# Proteome of pooled Type I fibres from human vastus lateralis before terbutaline treatment (1 to 262 of 2103)

Single fibres were dissected from freeze-dried thigh muscle biopsies of healthy young men and typed by dot blot for slow (MYH7) or fast (MYH2) myosin, keeping only pure fibres. Six slow-twitch (Type I) fibres per person were pooled and measured by label-free DIA proteomics. These biopsies were taken before 4 weeks of daily inhaled terbutaline, a selective beta2-adrenergic agonist that can promote muscle growth without mechanical loading.

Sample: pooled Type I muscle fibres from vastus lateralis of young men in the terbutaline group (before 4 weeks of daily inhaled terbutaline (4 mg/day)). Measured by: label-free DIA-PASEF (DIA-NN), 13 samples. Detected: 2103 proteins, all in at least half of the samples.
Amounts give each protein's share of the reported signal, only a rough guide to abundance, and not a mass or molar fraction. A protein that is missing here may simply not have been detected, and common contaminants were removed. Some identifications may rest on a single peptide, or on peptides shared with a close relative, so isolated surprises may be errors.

Myosin-7 (MYH7): 3.6%; Myoglobin (MB): 3.6%; Actin, alpha skeletal muscle (ACTA1): 3.5%; Carbonic anhydrase 3 (CA3): 2.4%; Myosin regulatory light chain 2, ventricular/cardiac muscle isoform (MYL2): 2.3%; Myosin light chain 3 (MYL3): 1.9%; Tropomyosin alpha-3 chain (TPM3): 1.8%; Triosephosphate isomerase (TPI1): 1.7%; Hemoglobin subunit beta (HBB): 1.6%; Creatine kinase M-type (CKM): 1.5%; Hemoglobin subunit alpha (HBA1): 1.5%; ATP synthase F(1) complex subunit beta, mitochondrial (ATP5F1B): 1.4%; Malate dehydrogenase, cytoplasmic (MDH1): 1.4%; Troponin T, slow skeletal muscle (TNNT1): 1.1%; Glyceraldehyde-3-phosphate dehydrogenase (GAPDH): 1.1%; Myosin-binding protein C, slow-type (MYBPC1): 1.1%; Four and a half LIM domains protein 1 (FHL1): 1%; Myosin light chain 1/3, skeletal muscle isoform (MYL1): 0.97%; Troponin C, slow skeletal and cardiac muscles (TNNC1): 0.95%.
Galectin-1 (LGALS1): 0.88%; Phosphoglycerate mutase 2 (PGAM2): 0.83%; Tropomyosin alpha-1 chain (TPM1): 0.82%; Creatine kinase S-type, mitochondrial (CKMT2): 0.68%; Troponin I, slow skeletal muscle (TNNI1): 0.65%; Sarcoplasmic/endoplasmic reticulum calcium ATPase 2 (ATP2A2): 0.65%; Beta-enolase (ENO3): 0.63%; Alpha-actinin-2 (ACTN2): 0.62%; Heat shock protein beta-6 (HSPB6): 0.56%; Aconitate hydratase, mitochondrial (ACO2): 0.54%; Fructose-bisphosphate aldolase A (ALDOA): 0.53%; Albumin (ALB): 0.53%; LIM domain-binding protein 3 (LDB3): 0.52%; Desmin (DES): 0.51%; Fatty acid-binding protein, heart (FABP3): 0.51%; Non-selective voltage-gated ion channel VDAC1 (VDAC1): 0.51%; L-lactate dehydrogenase B chain (LDHB): 0.47%; Cytochrome b-c1 complex subunit 7 (UQCRB): 0.46%; Myotilin (MYOT): 0.46%.
Malate dehydrogenase, mitochondrial (MDH2): 0.44%; Alpha-crystallin B chain (CRYAB): 0.44%; Calsequestrin-2 (CASQ2): 0.43%; Myosin light chain 6B (MYL6B): 0.42%; Adenylate kinase isoenzyme 1 (AK1): 0.42%; Protein NipSnap homolog 2 (NIPSNAP2): 0.41%; Glycogen phosphorylase, muscle form (PYGM): 0.41%; PDZ and LIM domain protein 5 (PDLIM5): 0.38%; Pyruvate kinase PKM (PKM): 0.37%; Filamin-C (FLNC): 0.37%; Heat shock cognate 71 kDa protein (HSPA8): 0.36%; Cytochrome c oxidase subunit 4 isoform 1, mitochondrial (COX4I1): 0.36%; Isocitrate dehydrogenase [NADP], mitochondrial (IDH2): 0.36%; ATP synthase F(1) complex subunit alpha, mitochondrial (ATP5F1A): 0.34%; Cytochrome c oxidase subunit 5B, mitochondrial (COX5B): 0.32%; Sarcoplasmic/endoplasmic reticulum calcium ATPase 1 (ATP2A1): 0.32%; Cytochrome c oxidase subunit 6B1 (COX6B1): 0.31%; Nebulin (NEB): 0.31%; L-lactate dehydrogenase A chain (LDHA): 0.31%.
Citrate synthase, mitochondrial (CS): 0.31%; Aspartate aminotransferase, cytoplasmic (GOT1): 0.31%; Acetyl-CoA acetyltransferase, mitochondrial (ACAT1): 0.31%; Thioredoxin-dependent peroxide reductase, mitochondrial (PRDX3): 0.29%; ATP synthase peripheral stalk subunit d, mitochondrial (ATP5PD): 0.29%; Calsequestrin-1 (CASQ1): 0.29%; Phosphoglycerate kinase 1 (PGK1): 0.28%; PDZ and LIM domain protein 3 (PDLIM3): 0.28%; Acyl-CoA-binding protein (DBI): 0.27%; Tropomyosin beta chain (TPM2): 0.26%; Cytochrome c oxidase subunit 2 (MT-CO2): 0.26%; Cytochrome b-c1 complex subunit 1, mitochondrial (UQCRC1): 0.26%; NADH-ubiquinone oxidoreductase 75 kDa subunit, mitochondrial (NDUFS1): 0.24%; 2,4-dienoyl-CoA reductase [(3E)-enoyl-CoA-producing], mitochondrial (DECR1): 0.24%; Telethonin (TCAP): 0.24%; Myomesin-2 (MYOM2): 0.24%; Immunoglobulin heavy constant gamma 1 (IGHG1): 0.23%; Hemoglobin subunit delta (HBD): 0.23%; NADH dehydrogenase [ubiquinone] 1 alpha subcomplex subunit 8 (NDUFA8): 0.22%.
Cytochrome c oxidase subunit 5A, mitochondrial (COX5A): 0.22%; Myozenin-1 (MYOZ1): 0.22%; Non-selective voltage-gated ion channel VDAC2 (VDAC2): 0.22%; Peroxiredoxin-6 (PRDX6): 0.22%; Pyruvate dehydrogenase E1 component subunit beta, mitochondrial (PDHB): 0.22%; Peroxiredoxin-2 (PRDX2): 0.21%; Non-selective voltage-gated ion channel VDAC3 (VDAC3): 0.21%; Kelch-like protein 41 (KLHL41): 0.21%; Phosphatidylethanolamine-binding protein 1 (PEBP1): 0.2%; Protein S100-A1 (S100A1): 0.2%; Medium-chain specific acyl-CoA dehydrogenase, mitochondrial (ACADM): 0.2%; Annexin A6 (ANXA6): 0.2%; Beta-actin-like protein 2 (ACTBL2): 0.2%; Protein-arginine deiminase type-2 (PADI2): 0.2%; ADP/ATP translocase 1 (SLC25A4): 0.2%; Myomesin-1 (MYOM1): 0.2%; Alpha-enolase (ENO1): 0.19%; Trifunctional enzyme subunit alpha, mitochondrial (HADHA): 0.19%; Parkinson disease protein 7 (PARK7): 0.19%.
Cofilin-2 (CFL2): 0.19%; Acylphosphatase-2 (ACYP2): 0.18%; Succinate dehydrogenase [ubiquinone] iron-sulfur subunit, mitochondrial (SDHB): 0.18%; Trifunctional enzyme subunit beta, mitochondrial (HADHB): 0.18%; Stress-70 protein, mitochondrial (HSPA9): 0.18%; Tubulin beta-4B chain (TUBB4B): 0.18%; Phosphoglucomutase-1 (PGM1): 0.18%; Aspartate aminotransferase, mitochondrial (GOT2): 0.18%; Cytochrome c oxidase subunit NDUFA4 (NDUFA4): 0.18%; NADH dehydrogenase [ubiquinone] 1 beta subcomplex subunit 9 (NDUFB9): 0.17%; Heat shock protein beta-1 (HSPB1): 0.17%; UTP--glucose-1-phosphate uridylyltransferase (UGP2): 0.17%; Aldo-keto reductase family 1 member B1 (AKR1B1): 0.17%; Sarcalumenin (SRL): 0.17%; Heat shock 70 kDa protein 1A (HSPA1A): 0.17%; Alpha-1-antitrypsin (SERPINA1): 0.17%; Lactoylglutathione lyase (GLO1): 0.17%; Hydroxyacyl-coenzyme A dehydrogenase, mitochondrial (HADH): 0.16%; Very long-chain specific acyl-CoA dehydrogenase, mitochondrial (ACADVL): 0.16%.
Mth938 domain-containing protein (AAMDC): 0.16%; Tubulin beta chain (TUBB): 0.16%; 14-3-3 protein gamma (YWHAG): 0.16%; Histone H2B type 1-K (H2BC12): 0.16%; Glucose-6-phosphate isomerase (GPI): 0.15%; Succinate--CoA ligase [ADP/GDP-forming] subunit alpha, mitochondrial (SUCLG1): 0.15%; 2-oxoglutarate dehydrogenase complex component E1 (OGDH): 0.15%; Glutathione S-transferase Mu 2 (GSTM2): 0.15%; AMP deaminase 1 (AMPD1): 0.15%; Succinate--CoA ligase [ADP-forming] subunit beta, mitochondrial (SUCLA2): 0.14%; Serotransferrin (TF): 0.14%; Cytochrome b-c1 complex subunit Rieske, mitochondrial (UQCRFS1): 0.14%; Superoxide dismutase [Cu-Zn] (SOD1): 0.14%; Thioredoxin (TXN): 0.14%; Elongation factor 1-alpha 2 (EEF1A2): 0.14%; Dihydrolipoyl dehydrogenase, mitochondrial (DLD): 0.13%; Heat shock protein HSP 90-beta (HSP90AB1): 0.13%; Superoxide dismutase [Mn], mitochondrial (SOD2): 0.13%; Titin (TTN): 0.13%.
Peroxiredoxin-1 (PRDX1): 0.13%; Enoyl-CoA hydratase, mitochondrial (ECHS1): 0.13%; ATP synthase F(0) complex subunit k, mitochondrial (ATP5MK): 0.13%; Cytochrome c1, heme protein, mitochondrial (CYC1): 0.13%; Delta(3,5)-Delta(2,4)-dienoyl-CoA isomerase, mitochondrial (ECH1): 0.13%; Ankyrin repeat domain-containing protein 2 (ANKRD2): 0.13%; Creatine kinase B-type (CKB): 0.13%; Cytochrome c oxidase subunit 7A1, mitochondrial (COX7A1): 0.12%; NADH dehydrogenase [ubiquinone] 1 beta subcomplex subunit 4 (NDUFB4): 0.12%; Histone H2A type 1-B/E (H2AC4): 0.12%; Cytochrome b-c1 complex subunit 2, mitochondrial (UQCRC2): 0.12%; Heat shock-related 70 kDa protein 2 (HSPA2): 0.12%; 10 kDa heat shock protein, mitochondrial (HSPE1): 0.12%; Peroxiredoxin-5, mitochondrial (PRDX5): 0.12%; ATP synthase F(0) complex subunit f, mitochondrial (ATP5MF): 0.12%; Heat shock protein HSP 90-alpha (HSP90AA1): 0.12%; CDGSH iron-sulfur domain-containing protein 1 (CISD1): 0.12%; NADH dehydrogenase [ubiquinone] iron-sulfur protein 5 (NDUFS5): 0.12%; Carbonic anhydrase 2 (CA2): 0.12%.
Glycerol-3-phosphate dehydrogenase [NAD(+)], cytoplasmic (GPD1): 0.12%; Cytosolic 5'-nucleotidase 3A (NT5C3A): 0.12%; Electron transfer flavoprotein subunit beta (ETFB): 0.12%; ATP-dependent 6-phosphofructokinase, muscle type (PFKM): 0.12%; Delta-1-pyrroline-5-carboxylate dehydrogenase, mitochondrial (ALDH4A1): 0.12%; ATP synthase F(0) complex subunit e, mitochondrial (ATP5ME): 0.11%; Small muscular protein (SMPX): 0.11%; Troponin T, fast skeletal muscle (TNNT3): 0.11%; Enoyl-CoA delta isomerase 1, mitochondrial (ECI1): 0.11%; Immunoglobulin kappa constant (IGKC): 0.11%; POTE ankyrin domain family member I (POTEI): 0.11%; Pterin-4-alpha-carbinolamine dehydratase 2 (PCBD2): 0.11%; Tripartite motif-containing protein 72 (TRIM72): 0.11%; Heat shock protein beta-7 (HSPB7): 0.11%; NADH dehydrogenase [ubiquinone] 1 alpha subcomplex subunit 10, mitochondrial (NDUFA10): 0.11%; Myc box-dependent-interacting protein 1 (BIN1): 0.11%; Tubulin alpha-4A chain (TUBA4A): 0.11%; Long-chain-fatty-acid--CoA ligase 1 (ACSL1): 0.1%; Ferritin heavy chain (FTH1): 0.1%.
Cysteine and glycine-rich protein 3 (CSRP3): 0.1%; NADH dehydrogenase [ubiquinone] flavoprotein 1, mitochondrial (NDUFV1): 0.1%; Profilin-1 (PFN1): 0.1%; S-formylglutathione hydrolase (ESD): 0.1%; Dihydrolipoyllysine-residue succinyltransferase component of 2-oxoglutarate dehydrogenase complex, mitochondrial (DLST): 0.1%; Glycerol-3-phosphate dehydrogenase 1-like protein (GPD1L): 0.1%; ATP synthase peripheral stalk subunit OSCP, mitochondrial (ATP5PO): 0.1%; Myomesin-3 (MYOM3): 0.097%; Cytochrome c oxidase subunit 6C (COX6C): 0.096%; Annexin A5 (ANXA5): 0.095%; Myozenin-3 (MYOZ3): 0.094%; Prelamin-A/C (LMNA): 0.094%; Short-chain specific acyl-CoA dehydrogenase, mitochondrial (ACADS): 0.092%; Nuclear transport factor 2 (NUTF2): 0.091%; NADH dehydrogenase [ubiquinone] flavoprotein 2, mitochondrial (NDUFV2): 0.09%; Collagen alpha-2(VI) chain (COL6A2): 0.088%; Glycogen debranching enzyme (AGL): 0.088%; Calmodulin-1 (CALM1): 0.088%; Carbonic anhydrase 1 (CA1): 0.088%.
Ubiquinone biosynthesis protein COQ9, mitochondrial (COQ9): 0.087%; Fumarate hydratase, mitochondrial (FH): 0.087%; Cytochrome c (CYCS): 0.086%; 60 kDa heat shock protein, mitochondrial (HSPD1): 0.085%; Immunoglobulin heavy constant alpha 1 (IGHA1): 0.085%; 14-3-3 protein zeta/delta (YWHAZ): 0.085%; Protein-L-isoaspartate(D-aspartate) O-methyltransferase (PCMT1): 0.084%; NAD(P) transhydrogenase, mitochondrial (NNT): 0.082%; Vimentin (VIM): 0.082%; Tropomodulin-4 (TMOD4): 0.082%; Synaptopodin-2 (SYNPO2): 0.081%; ATP synthase F(1) complex subunit gamma, mitochondrial (ATP5F1C): 0.081%; Cytochrome c oxidase subunit 7C, mitochondrial (COX7C): 0.08%; Apolipoprotein A-I (APOA1): 0.08%; Complement component 1 Q subcomponent-binding protein, mitochondrial (C1QBP): 0.079%; Electron transfer flavoprotein subunit alpha, mitochondrial (ETFA): 0.078%; Adenosine 5'-monophosphoramidase HINT1 (HINT1): 0.077%; MICOS complex subunit MIC60 (IMMT): 0.077%; Carnitine O-acetyltransferase (CRAT): 0.075%.
Dynein light chain 2, cytoplasmic (DYNLL2): 0.075%; Glutathione S-transferase Mu 3 (GSTM3): 0.075%; Peptidyl-prolyl cis-trans isomerase A (PPIA): 0.075%; Acyl-coenzyme A thioesterase 2, mitochondrial (ACOT2): 0.074%; 3-ketoacyl-CoA thiolase, mitochondrial (ACAA2): 0.073%; Acyl carrier protein, mitochondrial (NDUFAB1): 0.073%; LIM and cysteine-rich domains protein 1 (LMCD1): 0.073%; PDZ and LIM domain protein 7 (PDLIM7): 0.073%; Actin, cytoplasmic 1 (ACTB): 0.072%; PDZ and LIM domain protein 1 (PDLIM1): 0.071%; Ubiquitin-ribosomal protein eS31 fusion protein (RPS27A): 0.071%; Glutathione S-transferase P (GSTP1): 0.07%; Adenylosuccinate synthetase isozyme 1 (ADSS1): 0.07%; Myosin-2 (MYH2): 0.07%; Protein S100-A9 (S100A9): 0.07%; A0A0B4J2D5: 0.07%; Dihydrolipoyllysine-residue acetyltransferase component of pyruvate dehydrogenase complex, mitochondrial (DLAT): 0.07%; Protein disulfide-isomerase (P4HB): 0.07%; Elongation factor Tu, mitochondrial (TUFM): 0.069%.
Isopentenyl-diphosphate delta-isomerase 2 (IDI2): 0.069%; NADH dehydrogenase [ubiquinone] 1 alpha subcomplex subunit 2 (NDUFA2): 0.068%; Immunoglobulin lambda constant 2 (IGLC2): 0.068%; Alpha-actinin-3 (ACTN3): 0.068%; Aldehyde dehydrogenase 1A1 (ALDH1A1): 0.068%; NADH dehydrogenase [ubiquinone] 1 beta subcomplex subunit 3 (NDUFB3): 0.066%; Small COPII coat GTPase SAR1B (SAR1B): 0.065%; Dihydropteridine reductase (QDPR): 0.065%; MICOS complex subunit MIC19 (CHCHD3): 0.065%; Apoptosis-inducing factor 1, mitochondrial (AIFM1): 0.064%; Heat shock protein beta-8 (HSPB8): 0.064%; Myosin regulatory light chain 11 (MYL11): 0.064%; Pyruvate dehydrogenase protein X component, mitochondrial (PDHX): 0.064%; Protein FAM162A (FAM162A): 0.064%; NADH-cytochrome b5 reductase 1 (CYB5R1): 0.063%; 14-3-3 protein epsilon (YWHAE): 0.063%; Glycogen [starch] synthase, muscle (GYS1): 0.063%; Cytochrome b-c1 complex subunit 6, mitochondrial (UQCRH): 0.061%; Prohibitin 1 (PHB1): 0.06%.
Cytochrome c oxidase subunit 7A2, mitochondrial (COX7A2): 0.06%; Myozenin-2 (MYOZ2): 0.059%; Macrophage migration inhibitory factor (MIF): 0.058%; Profilin-2 (PFN2): 0.058%; Methylmalonate-semialdehyde/malonate-semialdehyde dehydrogenase [acylating], mitochondrial (ALDH6A1): 0.058%; D-glutamate cyclase, mitochondrial (DGLUCY): 0.058%; NADH dehydrogenase [ubiquinone] 1 alpha subcomplex subunit 9, mitochondrial (NDUFA9): 0.057%; Hydroxysteroid dehydrogenase-like protein 2 (HSDL2): 0.057%; Atypical kinase COQ8A, mitochondrial (COQ8A): 0.057%; ATP synthase F(0) complex subunit g, mitochondrial (ATP5MG): 0.057%; NADH dehydrogenase [ubiquinone] 1 alpha subcomplex subunit 13 (NDUFA13): 0.056%; Synemin (SYNM): 0.056%; Plectin (PLEC): 0.056%; NADH dehydrogenase [ubiquinone] 1 alpha subcomplex subunit 7 (NDUFA7): 0.056%; Puromycin-sensitive aminopeptidase (NPEPPS): 0.055%.

Slow myosin MYH7, its light chains MYL2 and MYL3, slow troponins and myoglobin lead the list, consistent with oxidative slow fibres. Haemoglobin and albumin reflect blood and interstitial fluid carried over with the dissected fibres.